== FN3KRP, protein-ribulosamine 3-kinase, Equus caballus ==

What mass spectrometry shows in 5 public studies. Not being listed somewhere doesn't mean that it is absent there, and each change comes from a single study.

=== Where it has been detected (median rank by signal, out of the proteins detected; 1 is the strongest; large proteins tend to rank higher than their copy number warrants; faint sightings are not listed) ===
left atrium  rank 620 of 3100 (3 studies, 450 to 2600)
articular cartilage  rank 640 of 3000 (1 study)
superficial digital flexor tendon  rank 1400 of 4600 (1 study)
common digital extensor tendon  rank 1400 of 3800 (1 study)
right atrium  rank 1500 of 3900 (2 studies, 630 to 2300)
deep digital flexor tendon  rank 1500 of 3900 (1 study)
left ventricle  rank 1500 of 3600 (2 studies, 630 to 2300)
right ventricle  rank 2500 of 4600 (1 study)